# LPA 20:4

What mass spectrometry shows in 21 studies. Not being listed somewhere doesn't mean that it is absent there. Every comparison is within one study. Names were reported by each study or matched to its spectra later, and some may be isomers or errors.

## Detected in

- blood serum (Homo sapiens): 6 studies
- blood plasma (Homo sapiens): 5 studies
- blood serum (Mus musculus): 3 studies
- blood plasma (Rattus norvegicus): 2 studies
- blood serum (Homo sapiens with Plasmodium falciparum): 1 study
- cerebral cortex (Mus musculus): 1 study
- liver (Mus musculus): 1 study
- heart (Mus musculus): 1 study
- Neuro2A cells (Mus musculus): 1 study
- blood plasma (Mus musculus): 1 study
- right ventricle (Rattus norvegicus): 1 study
- cultured cells (Trypanosoma brucei brucei): 1 study

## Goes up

- aged (112 weeks) vs young (8 weeks) — cerebral cortex of male C57BL/6J mice — 1.6× (n=5)
- aged (112 weeks) vs young (8 weeks) — liver of male C57BL/6J mice — 2.8× (n=5)

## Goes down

- Plasmodium falciparum malaria vs before infection — serum of children — 1.5× (n=99)
- immediately after race walking vs before exercise — serum of male student race walkers — 1.6× (n=19)